## Callose synthase 9 (CALS9), Arabidopsis thaliana [Q9SFU6]

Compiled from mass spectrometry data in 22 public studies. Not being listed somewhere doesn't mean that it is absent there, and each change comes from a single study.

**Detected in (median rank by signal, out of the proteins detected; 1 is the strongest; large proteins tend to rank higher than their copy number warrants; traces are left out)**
- embryo [rank 480 of 1900 (1 study)]
- root [rank 1700 of 6200 (4 studies, 1300 to 2200)]
- cell suspension culture [rank 1700 of 4800 (1 study)]
- cultured cells [rank 2200 of 5100 (2 studies, 1700 to 2700)]
- whole plant [rank 2300 of 4600 (3 studies, 2000 to 4000)]
- seed [rank 3300 of 7800 (1 study)]
- seedling [rank 2500 of 4200 (4 studies, 1400 to 3100)]
- leaf epidermis (Arabidopsis thaliana with Fusarium graminearum) [rank 2400 of 3600 (1 study)]
- leaf [rank 2600 of 4300 (1 study)]
- leaf epidermis [rank 2500 of 3700 (1 study)]
- shoot [rank 3000 of 5200 (2 studies, 2200 to 3800)]

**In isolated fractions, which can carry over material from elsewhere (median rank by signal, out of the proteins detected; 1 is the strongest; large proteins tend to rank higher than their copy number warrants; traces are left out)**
- root, plasma membrane [rank 290 of 4800 (1 study)]
- inflorescence, nuclei-enriched extract [rank 310 of 3200 (1 study)]
- cultured cells, clathrin-coated vesicles [rank 550 of 3400 (1 study)]
- seed, polysomes [rank 1100 of 5300 (1 study)]

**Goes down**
- imbibed (48 h) vs after-ripened seeds, monosomal fraction [seeds of Arabidopsis thaliana accession Cvi-0]: 1.6x (n=3)

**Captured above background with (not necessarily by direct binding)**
- ACINUSΔRSB-TurboID vs TurboID-YFP control [streptavidin pull-downs from 10-day-old Arabidopsis thaliana seedlings]: quantified only in ACINUS ΔRSB-TurboID (n=3)